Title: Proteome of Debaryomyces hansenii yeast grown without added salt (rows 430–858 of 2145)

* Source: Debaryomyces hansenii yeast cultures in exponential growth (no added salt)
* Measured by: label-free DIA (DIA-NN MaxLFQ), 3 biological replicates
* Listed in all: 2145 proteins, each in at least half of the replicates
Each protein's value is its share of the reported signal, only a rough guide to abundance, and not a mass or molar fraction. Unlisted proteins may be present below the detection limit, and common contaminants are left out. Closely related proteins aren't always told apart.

430. DEHA2A13288g – CCT-theta: 0.027%
431. DEHA2B06446g – 26S proteasome regulatory subunit RPN7: 0.027%
432. DEHA2C02574g – DEHA2C02574p: 0.027%
433. DEHA2E21824g – Aconitate hydratase, mitochondrial: 0.026%
434. DBP3 – ATP-dependent RNA helicase DBP3: 0.026%
435. PKAR – cAMP-dependent protein kinase regulatory subunit: 0.026%
436. DEHA2F21582g – 40S ribosomal protein S30: 0.026%
437. NTF2 – Nuclear transport factor 2: 0.026%
438. PRT1 – Eukaryotic translation initiation factor 3 subunit B: 0.026%
439. DEHA2B04180g – UV excision repair protein RAD23: 0.026%
440. DEHA2G20768g – ATP-dependent 6-phosphofructokinase: 0.026%
441. DEHA2C15884g – NADH dehydrogenase [ubiquinone] 1 alpha subcomplex subunit 1: 0.026%
442. DEHA2G10714g – Cyclin-dependent kinase 1: 0.026%
443. DEHA2F14938g – DEHA2F14938p: 0.026%
444. DEHA2A10780g – CCT-beta: 0.026%
445. DEHA2C09196g – DEHA2C09196p: 0.026%
446. DEHA2A02838g – DEHA2A02838p: 0.026%
447. DEHA2C10846g – Adenylosuccinate synthetase: 0.026%
448. DEHA2E18986g – T-complex protein 1 subunit eta: 0.026%
449. DEHA2F25784g – DEHA2F25784p: 0.026%
450. DEHA2F17116g – Cell division control protein 10: 0.025%
451. DEHA2F06182g – Pyrroline-5-carboxylate reductase: 0.025%
452. DEHA2D15312g – DEHA2D15312p: 0.025%
453. DEHA2G23650g – Formyltetrahydrofolate synthetase: 0.025%
454. DEHA2C11660g – 3-isopropylmalate dehydratase: 0.025%
455. ADI1 – 1,2-dihydroxy-3-keto-5-methylthiopentene dioxygenase: 0.025%
456. DEHA2D12496g – DEHA2D12496p: 0.025%
457. DEHA2B10142g – D-2-hydroxyglutarate dehydrogenase, mitochondrial: 0.025%
458. DEHA2F13948g – Fumarate hydratase: 0.024%
459. DEHA2F25102g – Rab GDP dissociation inhibitor: 0.024%
460. DEHA2E07458g – Succinate dehydrogenase [ubiquinone] flavoprotein subunit, mitochondrial: 0.024%
461. DEHA2F13332g – Adenylosuccinate lyase: 0.024%
462. DEHA2G03410g – rRNA biogenesis protein RRP5: 0.024%
463. DEHA2F14740g – DEHA2F14740p: 0.024%
464. DEHA2G12210g – Histidine--tRNA ligase: 0.024%
465. DEHA2E18436g – DEHA2E18436p: 0.024%
466. DEHA2A02310g – DEHA2A02310p: 0.024%
467. ERV25 – Endoplasmic reticulum vesicle protein 25: 0.024%
468. DPH5 – Diphthine methyl ester synthase: 0.024%
469. DEHA2A12694g – DEHA2A12694p: 0.024%
470. DEHA2B09262g – DEHA2B09262p: 0.023%
471. DEHA2B08096g – Ribose-phosphate diphosphokinase: 0.023%
472. DEHA2G12342g – 3-hydroxyisobutyryl-CoA hydrolase, mitochondrial: 0.023%
473. DEHA2D12320g – Tryptophan synthase: 0.023%
474. DEHA2G20262g – Methionyl-tRNA synthetase: 0.023%
475. DEHA2F02244g – Threonine dehydratase: 0.023%
476. DEHA2A13156g – 2-isopropylmalate synthase: 0.023%
477. DEHA2C05654g – DNA-directed RNA polymerases I and III subunit RPAC1: 0.023%
478. DEHA2G08822g – Phospho-2-dehydro-3-deoxyheptonate aldolase: 0.023%
479. ETR2 – Enoyl-[acyl-carrier-protein] reductase 2, mitochondrial: 0.023%
480. DEHA2B00572g – DEHA2B00572p: 0.023%
481. CCT4 – T-complex protein 1 subunit delta: 0.023%
482. DEHA2G03960g – DEHA2G03960p: 0.023%
483. DEHA2C04972g – 26S proteasome regulatory subunit 4 homolog: 0.023%
484. DEHA2E01694g – Alanine--glyoxylate aminotransferase: 0.023%
485. DEHA2G21186g – T-complex protein 1 subunit gamma: 0.023%
486. DEHA2B03828g – DEHA2B03828p: 0.023%
487. HIS1 – ATP phosphoribosyltransferase: 0.023%
488. DEHA2F24464g – Mitochondrial thiamine pyrophosphate carrier 1: 0.023%
489. DEHA2F21054g – Nucleolar protein 2: 0.023%
490. HOG1 – Mitogen-activated protein kinase HOG1: 0.023%
491. DEHA2D16984g – DEHA2D16984p: 0.022%
492. DEHA2F02772g – Translation initiation factor eIF2B subunit delta: 0.022%
493. DEHA2E16390g – 26S proteasome regulatory subunit RPN1: 0.022%
494. APT1 – Adenine phosphoribosyltransferase: 0.022%
495. DEHA2A05720g – DEHA2A05720p: 0.022%
496. DEHA2F07568g – Ras-related protein SEC4: 0.022%
497. DYS1 – Deoxyhypusine synthase: 0.022%
498. DEHA2F11880g – Mitochondrial thiamine pyrophosphate carrier 1: 0.022%
499. DEHA2C05148g – DEHA2C05148p: 0.022%
500. DEHA2C10670g – DNA-directed RNA polymerase subunit: 0.022%
501. DEHA2F12012g – malate dehydrogenase (oxaloacetate-decarboxylating): 0.022%
502. DEHA2A02860g – Proteasome endopeptidase complex: 0.022%
503. DEHA2F26554g – Amidophosphoribosyltransferase: 0.022%
504. DEHA2C02244g – Importin-95: 0.022%
505. ARX1 – Probable metalloprotease ARX1: 0.022%
506. DEHA2D13640g – DEHA2D13640p: 0.022%
507. DEHA2F02882g – DEHA2F02882p: 0.021%
508. DEHA2B13200g – DEHA2B13200p: 0.021%
509. DEHA2G17996g – Proteasome endopeptidase complex: 0.021%
510. DEHA2G02926g – DEHA2G02926p: 0.021%
511. DEHA2G10252g – Vesicular-fusion protein SEC18: 0.021%
512. DEHA2D07964g – Alpha-aminoadipate reductase: 0.021%
513. DEHA2F21384g – DEHA2F21384p: 0.021%
514. DEHA2A08492g – DEHA2A08492p: 0.021%
515. DEHA2B06358g – Actin-related protein 2: 0.021%
516. DEHA2E19272g – Lanosterol 14-alpha demethylase: 0.021%
517. DEHA2F09724g – Proteasome endopeptidase complex: 0.021%
518. DEHA2A05830g – DEHA2A05830p: 0.021%
519. DEHA2G08162g – DEHA2G08162p: 0.021%
520. ACS1 – Acetyl-coenzyme A synthetase 1: 0.021%
521. DEHA2G14586g – aspartyl aminopeptidase: 0.021%
522. DEHA2B13860g – Proteasome endopeptidase complex: 0.021%
523. DEHA2D15950g – Nucleolar GTP-binding protein 1: 0.021%
524. DEHA2D11308g – Endoplasmic reticulum transmembrane protein: 0.021%
525. DEHA2B15488g – Dolichyl-diphosphooligosaccharide--protein glycosyltransferase subunit WBP1: 0.021%
526. DEHA2D10120g – DEHA2D10120p: 0.021%
527. DEHA2E21956g – Trehalose-6-phosphate synthase: 0.021%
528. DEHA2G15136g – Dolichol-phosphate mannosyltransferase subunit 1: 0.02%
529. DEHA2F26378g – Nicotinate-nucleotide pyrophosphorylase [carboxylating]: 0.02%
530. DEHA2G13134g – T-complex protein 1 subunit zeta: 0.02%
531. DEHA2C14586g – Cystathionine beta-synthase: 0.02%
532. DEHA2D17116g – DEHA2D17116p: 0.02%
533. DEHA2C03168g – DEHA2C03168p: 0.02%
534. DEHA2E19910g – DEHA2E19910p: 0.02%
535. DEHA2E22484g – DEHA2E22484p: 0.02%
536. DEHA2C16588g – DEHA2C16588p: 0.02%
537. TIF34 – Eukaryotic translation initiation factor 3 subunit I: 0.02%
538. RPC1 – DNA-directed RNA polymerase III subunit RPC1: 0.02%
539. DEHA2E12474g – DEHA2E12474p: 0.02%
540. DEHA2F19316g – DEHA2F19316p: 0.02%
541. DEHA2F04840g – Dolichyl-phosphate-mannose--protein mannosyltransferase: 0.02%
542. DEHA2E13750g – Succinate dehydrogenase assembly factor 2, mitochondrial: 0.02%
543. DEHA2D15290g – Serine/threonine-protein phosphatase: 0.02%
544. DEHA2C04004g – Coatomer subunit beta': 0.019%
545. DEHA2C02552g – P-type Na(+) transporter: 0.019%
546. DEHA2G03916g – DEHA2G03916p: 0.019%
547. FES1 – Hsp70 nucleotide exchange factor FES1: 0.019%
548. DEHA2D07040g – Urea amidolyase: 0.019%
549. MEF1 – Elongation factor G, mitochondrial: 0.019%
550. DEHA2D04642g – DEHA2D04642p: 0.019%
551. DEHA2B02420g – Citrulline--aspartate ligase: 0.019%
552. DEHA2F16676g – tRNA (guanine(10)-N(2))-methyltransferase: 0.019%
553. DEHA2C04290g – non-specific serine/threonine protein kinase: 0.019%
554. DEHA2F13618g – Ribulose-phosphate 3-epimerase: 0.019%
555. DEHA2G24420g – DEHA2G24420p: 0.019%
556. POB3 – FACT complex subunit POB3: 0.019%
557. DEHA2G09328g – Ubiquitin carboxyl-terminal hydrolase: 0.019%
558. LSM4 – U6 snRNA-associated Sm-like protein LSm4: 0.019%
559. DEHA2G18590g – E3 ubiquitin-protein ligase: 0.019%
560. DEHA2E03564g – DEHA2E03564p: 0.019%
561. DEHA2F24112g – DEHA2F24112p: 0.018%
562. DEHA2G04246g – DEHA2G04246p: 0.018%
563. DEHA2A02486g – DEHA2A02486p: 0.018%
564. DEHA2C15004g – Imidazoleglycerol-phosphate dehydratase: 0.018%
565. DEHA2G05940g – DEHA2G05940p: 0.018%
566. SPT5 – Transcription elongation factor SPT5: 0.018%
567. DEHA2B00924g – DEHA2B00924p: 0.018%
568. DEHA2F03740g – Large ribosomal subunit protein uL11m: 0.018%
569. MAP2 – Methionine aminopeptidase 2: 0.018%
570. DEHA2F16016g – Replication factor C subunit 2: 0.018%
571. DEHA2C14938g – DEHA2C14938p: 0.018%
572. DEHA2G11968g – DEHA2G11968p: 0.018%
573. PIM1 – Lon protease homolog, mitochondrial: 0.018%
574. DEHA2F22902g – DNA-directed RNA polymerase subunit beta: 0.018%
575. DEHA2E01474g – Nucleolar GTP-binding protein 2: 0.018%
576. DEHA2D15884g – Elongator complex protein 3: 0.018%
577. DEHA2B08118g – Inositol hexakisphosphate and diphosphoinositol-pentakisphosphate kinase: 0.018%
578. DEHA2G14212g – CCT-alpha: 0.018%
579. DEHA2B11462g – DEHA2B11462p: 0.018%
580. DEHA2G14300g – Squalene epoxidase: 0.018%
581. DEHA2G24684g – DEHA2G24684p: 0.017%
582. DEHA2A09152g – Oleate-induced peroxisomal protein POX18: 0.017%
583. DEHA2F13046g – Epsilon-trimethyllysine 2-oxoglutarate dioxygenase: 0.017%
584. DEHA2G14190g – DEHA2G14190p: 0.017%
585. DEHA2D13904g – Proteasome subunit beta: 0.017%
586. DEHA2F08272g – (2E,6E)-farnesyl diphosphate synthase: 0.017%
587. DEHA2C05962g – Mitochondrial import inner membrane translocase subunit TIM44: 0.017%
588. DEHA2C02266g – DEHA2C02266p: 0.017%
589. DEHA2A12628g – DEHA2A12628p: 0.017%
590. DEHA2E04598g – DEHA2E04598p: 0.017%
591. DEHA2B07194g – Dipeptidyl peptidase 3: 0.017%
592. DEHA2D10780g – Dihydroorotase: 0.017%
593. DEHA2C11000g – DEHA2C11000p: 0.017%
594. DEHA2A01232g – DEHA2A01232p: 0.017%
595. DEHA2G09548g – Tryptophanyl-tRNA synthetase: 0.017%
596. DEHA2F04972g – Assimilatory sulfite reductase (NADPH): 0.017%
597. DEHA2F19360g – DEHA2F19360p: 0.017%
598. DEHA2D04136g – Single-stranded DNA-binding protein: 0.017%
599. DEHA2E21274g – 3'(2'),5'-bisphosphate nucleotidase: 0.017%
600. DEHA2G07018g – DEHA2G07018p: 0.017%
601. DUS3 – tRNA-dihydrouridine(47) synthase [NAD(P)(+)]: 0.016%
602. DEHA2D12012g – DEHA2D12012p: 0.016%
603. DEHA2E18414g – Formyltetrahydrofolate synthetase: 0.016%
604. DEHA2G08888g – Vacuolar protein sorting-associated protein 74: 0.016%
605. DEHA2C08492g – DEHA2C08492p: 0.016%
606. DEHA2C11946g – dynamin GTPase: 0.016%
607. DEHA2C04356g – Small ribosomal subunit protein mS29: 0.016%
608. DEHA2F14366g – Coatomer subunit delta: 0.016%
609. DEHA2E10384g – Cation-transporting ATPase: 0.016%
610. DEHA2B14916g – Small ribosomal subunit protein uS5m: 0.016%
611. DEHA2G22902g – DNA-directed RNA polymerases I, II, and III subunit RPABC3: 0.016%
612. DEHA2E08382g – DEHA2E08382p: 0.016%
613. SVF1 – Ceramide-binding protein SVF1: 0.016%
614. DEHA2C05610g – DEHA2C05610p: 0.016%
615. PAN1 – Actin cytoskeleton-regulatory complex protein PAN1: 0.016%
616. DEHA2D09438g – DEHA2D09438p: 0.016%
617. DEHA2E11264g – DEHA2E11264p: 0.016%
618. DEHA2G20790g – DEHA2G20790p: 0.016%
619. DEHA2C16390g – DEHA2C16390p: 0.016%
620. DEHA2G22396g – Peroxin-14: 0.016%
621. DEHA2C07546g – DNA-directed RNA polymerase II subunit RPB3: 0.016%
622. DEHA2D04510g – DEHA2D04510p: 0.016%
623. GET3 – ATPase GET3: 0.016%
624. DEHA2G13024g – 26S proteasome regulatory subunit 6A: 0.016%
625. DEHA2E12320g – E2 ubiquitin-conjugating enzyme: 0.016%
626. DEHA2G04180g – DEHA2G04180p: 0.016%
627. DEHA2D13112g – DEHA2D13112p: 0.016%
628. DEHA2G07502g – DNA-directed RNA polymerase subunit beta: 0.016%
629. DEHA2F03564g – DEHA2F03564p: 0.016%
630. DEHA2F18656g – 26S proteasome regulatory subunit RPN8: 0.016%
631. DEHA2E21120g – DEHA2E21120p: 0.016%
632. DEHA2G23716g – Protein SDA1: 0.016%
633. DEHA2A06798g – Cystathionine beta-lyase: 0.015%
634. SDS23 – Protein SDS23: 0.015%
635. DEHA2B13706g – DEHA2B13706p: 0.015%
636. DEHA2A08646g – Peroxisomal hydratase-dehydrogenase-epimerase: 0.015%
637. DEHA2F01496g – Proteasome endopeptidase complex: 0.015%
638. DEHA2B10560g – Dihydroorotate dehydrogenase (quinone), mitochondrial: 0.015%
639. DEHA2G05676g – DEHA2G05676p: 0.015%
640. DEHA2E18788g – DEHA2E18788p: 0.015%
641. DEHA2E09350g – NADH-ubiquinone oxidoreductase: 0.015%
642. DEHA2D16830g – Translation machinery-associated protein 20: 0.015%
643. DEHA2C05368g – DEHA2C05368p: 0.015%
644. DEHA2E18282g – acetyl-CoA C-acyltransferase: 0.015%
645. DEHA2B11528g – DEHA2B11528p: 0.015%
646. DEHA2E09746g – uracil phosphoribosyltransferase: 0.015%
647. DEHA2G00792g – Importin subunit alpha: 0.015%
648. DEHA2E08932g – V-type proton ATPase subunit D: 0.015%
649. DEHA2G09174g – Lactoylglutathione lyase: 0.015%
650. DEHA2D12056g – DEHA2D12056p: 0.015%
651. DEHA2E22198g – DEHA2E22198p: 0.015%
652. DEHA2C08822g – DEHA2C08822p: 0.015%
653. DEHA2D05390g – DEHA2D05390p: 0.015%
654. LYS4 – Homoaconitase, mitochondrial: 0.015%
655. NAT10 – RNA cytidine acetyltransferase: 0.015%
656. DEHA2F01716g – DEHA2F01716p: 0.015%
657. DEHA2F23496g – T-complex protein 1 subunit epsilon: 0.015%
658. DEHA2C08514g – Arp2/3 complex 34 kDa subunit: 0.015%
659. DEHA2D15554g – Coatomer subunit alpha: 0.015%
660. DEHA2E14146g – KRR1 small subunit processome component: 0.015%
661. KEX1 – Pheromone-processing carboxypeptidase KEX1: 0.015%
662. DEHA2A07700g – DEHA2A07700p: 0.015%
663. VAC8 – Vacuolar protein 8: 0.015%
664. DEHA2G05610g – Ribonucleoside-diphosphate reductase: 0.015%
665. DEHA2C08074g – Aspartate protease: 0.015%
666. DEHA2F03146g – DEHA2F03146p: 0.014%
667. DEHA2D08778g – DEHA2D08778p: 0.014%
668. DEHA2C02354g – Methyltransferase-like protein: 0.014%
669. DEHA2A09372g – RNA helicase: 0.014%
670. DEHA2A09680g – non-specific serine/threonine protein kinase: 0.014%
671. AIM9 – Altered inheritance of mitochondria protein 9, mitochondrial: 0.014%
672. DRS1 – ATP-dependent RNA helicase DRS1: 0.014%
673. DEHA2C01826g – Eukaryotic translation initiation factor 2A: 0.014%
674. DEHA2D06842g – Large ribosomal subunit protein bL28m: 0.014%
675. DEHA2F03432g – eIF-2-alpha kinase activator GCN1: 0.014%
676. DEHA2C07634g – DEHA2C07634p: 0.014%
677. DEHA2F19272g – Coatomer subunit beta: 0.014%
678. DEHA2C13068g – DEHA2C13068p: 0.014%
679. DEHA2B09658g – DEHA2B09658p: 0.014%
680. DEHA2G11836g – DEHA2G11836p: 0.014%
681. DEHA2F13838g – Apurinic-apyrimidinic endonuclease 1: 0.014%
682. DEHA2B10208g – Coatomer subunit epsilon: 0.014%
683. DEHA2G03498g – Ribose-phosphate diphosphokinase: 0.014%
684. DEHA2A02442g – DEHA2A02442p: 0.014%
685. CBR1 – NADH-cytochrome b5 reductase 1: 0.014%
686. DEHA2D15708g – DEHA2D15708p: 0.014%
687. DEHA2E11748g – DEHA2E11748p: 0.014%
688. DEHA2A13420g – DEHA2A13420p: 0.014%
689. DEHA2G23694g – DEHA2G23694p: 0.014%
690. DEHA2G08316g – Purine nucleoside phosphorylase: 0.014%
691. SEC31 – Protein transport protein SEC31: 0.014%
692. DEHA2F08250g – Cytochrome b-c1 complex subunit 8: 0.014%
693. DEHA2B04554g – Dolichyl-diphosphooligosaccharide--protein glycotransferase: 0.014%
694. DEHA2C04994g – DEHA2C04994p: 0.014%
695. DEHA2E14806g – DEHA2E14806p: 0.014%
696. SEC61 – Protein transport protein SEC61 subunit alpha: 0.014%
697. ERB1 – Ribosome biogenesis protein ERB1: 0.014%
698. LSM1 – U6 snRNA-associated Sm-like protein LSm1: 0.014%
699. CLU1 – Clustered mitochondria protein homolog: 0.014%
700. DEHA2C05324g – DEHA2C05324p: 0.014%
701. DEHA2F10582g – Catalase: 0.014%
702. DEHA2G07260g – Adenylate kinase isoenzyme 6 homolog: 0.013%
703. DEHA2F23782g – cAMP-dependent protein kinase: 0.013%
704. FPR2 – FK506-binding protein 2: 0.013%
705. DEHA2C04312g – tRNA pseudouridine synthase 1: 0.013%
706. DEHA2A11110g – DEHA2A11110p: 0.013%
707. DEHA2F24288g – DEHA2F24288p: 0.013%
708. DEHA2F20262g – DEHA2F20262p: 0.013%
709. DEHA2G03740g – Aldehyde dehydrogenase 5, mitochondrial: 0.013%
710. DEHA2D02420g – DEHA2D02420p: 0.013%
711. ATG8 – Autophagy-related protein 8: 0.013%
712. DEHA2D09372g – 3-hydroxy-3-methylglutaryl coenzyme A reductase: 0.013%
713. DEHA2G13772g – Phosphoribosylaminoimidazole carboxylase: 0.013%
714. DEHA2B03366g – DEHA2B03366p: 0.013%
715. DEHA2G03828g – SEC14 homolog 3: 0.013%
716. CLP1 – mRNA cleavage and polyadenylation factor CLP1: 0.013%
717. MRPL2 – Large ribosomal subunit protein bL27m: 0.013%
718. DEHA2G23562g – Proteasome endopeptidase complex: 0.013%
719. DEHA2G10780g – Very-long-chain 3-oxoacyl-CoA reductase: 0.013%
720. PAM17 – Presequence translocated-associated motor subunit PAM17, mitochondrial: 0.013%
721. DEHA2C03762g – DEHA2C03762p: 0.013%
722. DEHA2F24046g – Probable quinone oxidoreductase: 0.013%
723. DEHA2C15796g – DEHA2C15796p: 0.013%
724. DEHA2B05060g – DEHA2B05060p: 0.013%
725. DEHA2B02640g – DEHA2B02640p: 0.013%
726. DEHA2F25146g – 26S proteasome regulatory subunit RPN11: 0.013%
727. DEHA2F04884g – DEHA2F04884p: 0.013%
728. DEHA2G11044g – DEHA2G11044p: 0.013%
729. DEHA2F09438g – Ras-like protein 1: 0.013%
730. DEHA2G14168g – Cell division control protein 42 homolog: 0.013%
731. DEHA2E14344g – DEHA2E14344p: 0.013%
732. DEHA2G04070g – DEHA2G04070p: 0.013%
733. DEHA2E02024g – DEHA2E02024p: 0.013%
734. DEHA2F06248g – CAAX prenyl protease: 0.013%
735. DEHA2G17138g – DEHA2G17138p: 0.013%
736. DEHA2E14476g – Cysteinyl-tRNA synthetase: 0.012%
737. DEHA2F09834g – Ribosome biogenesis regulatory protein: 0.012%
738. LSM3 – U6 snRNA-associated Sm-like protein LSm3: 0.012%
739. DEHA2C10978g – DEHA2C10978p: 0.012%
740. DEHA2C06622g – DEHA2C06622p: 0.012%
741. DEHA2C04796g – DEHA2C04796p: 0.012%
742. DEHA2F21252g – U6 snRNA-associated Sm-like protein LSm2: 0.012%
743. DEHA2A07436g – DEHA2A07436p: 0.012%
744. DEHA2G23826g – DEHA2G23826p: 0.012%
745. DEHA2A04532g – DEHA2A04532p: 0.012%
746. DEHA2A14168g – DEHA2A14168p: 0.012%
747. TIM8 – Mitochondrial import inner membrane translocase subunit TIM8: 0.012%
748. DEHA2F24530g – Chorismate mutase: 0.012%
749. DEHA2B05896g – Glycogen [starch] synthase: 0.012%
750. DEHA2D03718g – E3 ubiquitin-protein ligase: 0.012%
751. DEHA2F24156g – DEHA2F24156p: 0.012%
752. RRF1 – Ribosome-recycling factor, mitochondrial: 0.012%
753. URA3 – Orotidine 5'-phosphate decarboxylase: 0.012%
754. NOP7 – Pescadillo homolog: 0.012%
755. DEHA2D13926g – Riboflavin synthase: 0.012%
756. DEHA2F25278g – Probable electron transfer flavoprotein subunit alpha: 0.012%
757. DEHA2F13112g – Actin-related protein 2/3 complex subunit 5: 0.012%
758. ALO1 – D-arabinono-1,4-lactone oxidase: 0.012%
759. DEHA2G02354g – DEHA2G02354p: 0.012%
760. DEHA2F09086g – Histidine biosynthesis trifunctional protein: 0.012%
761. DEHA2C06094g – Thymidylate synthase: 0.012%
762. DEHA2D02244g – Carboxypeptidase: 0.012%
763. DEHA2C04400g – NAD(+) diphosphatase: 0.012%
764. DEHA2G18304g – Protein HGH1 homolog: 0.012%
765. DEHA2E17204g – tRNA (guanine(26)-N(2))-dimethyltransferase: 0.012%
766. DEHA2E18568g – Phosphoenolpyruvate carboxykinase (ATP): 0.012%
767. DEHA2A09922g – DEHA2A09922p: 0.012%
768. DEHA2F01100g – Fructose-bisphosphatase: 0.012%
769. DEHA2D06182g – C-22 sterol desaturase ERG5: 0.012%
770. DEHA2B15356g – DEHA2B15356p: 0.012%
771. DEHA2B03256g – Clathrin light chain: 0.012%
772. DEHA2F02552g – DEHA2F02552p: 0.012%
773. TMA22 – Translation machinery-associated protein 22: 0.011%
774. DEHA2G01826g – DEHA2G01826p: 0.011%
775. DEHA2G19602g – DEHA2G19602p: 0.011%
776. DEHA2G04268g – DEHA2G04268p: 0.011%
777. DEHA2A05434g – Protein transport protein SEC23: 0.011%
778. DEHA2G05412g – Actin-related protein 2/3 complex subunit 3: 0.011%
779. DEHA2B09240g – Mitochondrial thiamine pyrophosphate carrier 1: 0.011%
780. ICL1 – Isocitrate lyase: 0.011%
781. DEHA2B05588g – DNA-directed RNA polymerase subunit: 0.011%
782. DEHA2C02200g – DEHA2C02200p: 0.011%
783. DEHA2B02178g – Glyoxalase II: 0.011%
784. DEHA2C16060g – DEHA2C16060p: 0.011%
785. DEHA2D02508g – DEHA2D02508p: 0.011%
786. DEHA2F14850g – DEHA2F14850p: 0.011%
787. AIM36 – Altered inheritance of mitochondria protein 36, mitochondrial: 0.011%
788. DEHA2G23166g – DEHA2G23166p: 0.011%
789. DEHA2G15730g – DEHA2G15730p: 0.011%
790. DEHA2F18700g – Tubulin-specific chaperone A: 0.011%
791. DEHA2C13442g – Guanosine-diphosphatase: 0.011%
792. DEHA2A10010g – DEHA2A10010p: 0.011%
793. DEHA2D04664g – DEHA2D04664p: 0.011%
794. DEHA2D13156g – Small ribosomal subunit protein bS18m: 0.011%
795. DEHA2A01804g – DEHA2A01804p: 0.011%
796. COQ5 – 2-methoxy-6-polyprenyl-1,4-benzoquinol methylase, mitochondrial: 0.011%
797. DEHA2G13068g – Methionine aminopeptidase: 0.011%
798. MVD1 – Diphosphomevalonate decarboxylase: 0.011%
799. DEHA2E02068g – DEHA2E02068p: 0.011%
800. DEHA2A04972g – DEHA2A04972p: 0.011%
801. DEHA2G18832g – Isopentenyl-diphosphate Delta-isomerase: 0.011%
802. DEHA2A08998g – DEHA2A08998p: 0.011%
803. FYV4 – Small ribosomal subunit protein mS41: 0.011%
804. MRPS9 – Small ribosomal subunit protein uS9m: 0.011%
805. DEHA2F09152g – DEHA2F09152p: 0.011%
806. DEHA2B09856g – DEHA2B09856p: 0.011%
807. DEHA2E10978g – DEHA2E10978p: 0.011%
808. DEHA2E13530g – Malate synthase: 0.011%
809. DEHA2E19778g – Mitochondrial thiamine pyrophosphate carrier 1: 0.011%
810. DEHA2F14322g – Proteasome subunit beta: 0.011%
811. DEHA2D17908g – Ribose-phosphate diphosphokinase: 0.011%
812. DEHA2A04488g – Imidazole glycerol phosphate synthase hisHF: 0.011%
813. DEHA2C03146g – DEHA2C03146p: 0.011%
814. DEHA2F20988g – Small ribosomal subunit protein uS4m: 0.011%
815. DEHA2C03740g – DEHA2C03740p: 0.011%
816. DIM1 – Dimethyladenosine transferase: 0.011%
817. DEHA2E14894g – DEHA2E14894p: 0.011%
818. DEHA2G19184g – V-type proton ATPase subunit H: 0.011%
819. DEHA2D16258g – 20S-pre-rRNA D-site endonuclease NOB1: 0.011%
820. DEHA2G05962g – Inositol-3-phosphate synthase: 0.011%
821. MCA1 – Metacaspase-1: 0.011%
822. DEHA2G09702g – DEHA2G09702p: 0.011%
823. DEHA2B09702g – Aminopeptidase: 0.011%
824. DEHA2E16346g – DEHA2E16346p: 0.011%
825. DEHA2F14718g – Translation initiation factor eIF2B subunit gamma: 0.011%
826. DEHA2B10384g – Succinate-semialdehyde dehydrogenase: 0.011%
827. DEHA2C03828g – Alternative oxidase: 0.011%
828. DEHA2C07128g – Pumilio homology domain family member 3: 0.011%
829. DEHA2D04092g – DEHA2D04092p: 0.01%
830. DEHA2D14960g – DEHA2D14960p: 0.01%
831. DEHA2C06490g – GTP-binding protein RHO3: 0.01%
832. DEHA2E04378g – DEHA2E04378p: 0.01%
833. DEHA2B12100g – DEHA2B12100p: 0.01%
834. RLP7 – Ribosome biogenesis protein RLP7: 0.01%
835. DEHA2G02838g – DEHA2G02838p: 0.01%
836. CAF20 – Cap-associated protein CAF20: 0.01%
837. MRI1 – Methylthioribose-1-phosphate isomerase: 0.01%
838. DEHA2G11198g – Protein RER1: 0.01%
839. DEHA2A07876g – DEHA2A07876p: 0.01%
840. DEHA2A07612g – protein-serine/threonine phosphatase: 0.01%
841. DEHA2E16126g – DEHA2E16126p: 0.01%
842. SPT16 – FACT complex subunit SPT16: 0.01%
843. DEHA2F19514g – DEHA2F19514p: 0.01%
844. DEHA2D14938g – DEHA2D14938p: 0.01%
845. DEHA2G07546g – DNA-directed RNA polymerase subunit: 0.01%
846. DEHA2C03014g – DEHA2C03014p: 0.01%
847. DEHA2G16500g – DEHA2G16500p: 0.01%
848. DEHA2E18040g – DEHA2E18040p: 0.01%
849. DEHA2C09702g – Peptide hydrolase: 0.01%
850. DEHA2C10648g – DEHA2C10648p: 0.01%
851. DEHA2B14982g – DEHA2B14982p: 0.01%
852. DEHA2F16698g – DEHA2F16698p: 0.01%
853. DEHA2F06094g – Homocysteine/cysteine synthase: 0.01%
854. DEHA2G13178g – DEHA2G13178p: 0.01%
855. DEHA2F02420g – Histone deacetylase: 0.01%
856. DEHA2A07480g – Anthranilate synthase: 0.01%
857. DEHA2G09218g – DEHA2G09218p: 0.01%
858. DEHA2C07282g – Aspartokinase: 0.01%